== small ribosomal subunit protein eS1 (NP_001075886.1), Gallus gallus ==

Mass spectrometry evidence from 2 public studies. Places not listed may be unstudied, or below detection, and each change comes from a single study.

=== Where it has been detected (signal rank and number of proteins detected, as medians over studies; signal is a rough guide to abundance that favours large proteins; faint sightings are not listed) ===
- DF-1 cells  #83 of 2800 (1 study)
- upper beak epithelium  #69 of 1500 (1 study)
- DF-1 cells (Gallus gallus with Infectious bursal disease virus)  #98 of 2900 (1 study)
- egg tooth  #70 of 1400 (1 study)